**Complement C7 (C7) in Canis lupus**

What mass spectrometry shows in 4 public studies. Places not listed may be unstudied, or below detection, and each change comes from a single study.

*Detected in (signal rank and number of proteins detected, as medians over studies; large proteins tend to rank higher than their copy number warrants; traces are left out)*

  cerebrospinal fluid	no. 41 of 1000 (1 study)
  blood plasma	no. 60 of 220 (1 study)
  mammary tumor	no. 370 of 2000 (1 study)

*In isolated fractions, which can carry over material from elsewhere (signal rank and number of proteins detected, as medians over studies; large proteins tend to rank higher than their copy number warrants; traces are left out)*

  cerebrospinal fluid, SEC fraction 5	no. 41 of 1200 (1 study)
  cerebrospinal fluid, depleted of abundant proteins	no. 46 of 1100 (1 study)
  cerebrospinal fluid, SEC fraction 4	no. 52 of 1100 (1 study)
  cerebrospinal fluid, extracellular vesicles	no. 57 of 1300 (1 study)
  blood serum, depleted of abundant proteins	no. 43 of 370 (1 study)

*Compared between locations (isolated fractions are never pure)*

  SEC fraction 3 (EV-enriched) vs intact CSF — pooled cerebrospinal fluid from dogs — 1.7-fold lower (n=3)